== SERA6, Serine-repeat antigen protein 6, Plasmodium falciparum ==

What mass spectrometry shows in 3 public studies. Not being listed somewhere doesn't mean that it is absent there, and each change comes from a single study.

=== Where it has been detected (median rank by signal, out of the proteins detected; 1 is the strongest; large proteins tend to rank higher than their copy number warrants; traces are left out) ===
asexual blood stage (Plasmodium falciparum with Homo sapiens) | #890 of 5900 (1 study)
cultured cells | #1300 of 3800 (2 studies, 1100 to 1400)
gametocytes | #1500 of 4300 (1 study)